Title: Neurospora crassa NCU02481 – methylisocitrate lyase [Q7SG83]

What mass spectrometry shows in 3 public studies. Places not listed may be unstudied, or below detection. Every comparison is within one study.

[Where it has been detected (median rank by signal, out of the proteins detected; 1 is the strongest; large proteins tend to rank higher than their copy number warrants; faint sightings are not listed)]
mycelium  no. 390 of 3600 (1 study)
conidia  no. 490 of 3600 (1 study)
cultured cells  no. 1100 of 3200 (2 studies, 1100 to 1200)